== CL 38:4_40:8 ==

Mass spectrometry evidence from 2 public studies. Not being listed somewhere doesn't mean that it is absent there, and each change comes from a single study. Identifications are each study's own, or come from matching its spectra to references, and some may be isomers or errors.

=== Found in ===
  kidney (Mus musculus) | 1 study
  skeletal muscle (Mus musculus) | 1 study

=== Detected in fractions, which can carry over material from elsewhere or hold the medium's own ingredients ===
  heart, mitochondria (Mus musculus) | 1 study

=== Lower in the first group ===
  Fads2 knockout vs wild type [kidney of 8-10 week old male C57BL/6J mice]: 1.8× (n=3)
  Fads2 knockout vs wild type [skeletal muscle of 8-10 week old male C57BL/6J mice]: 2.5× (n=3)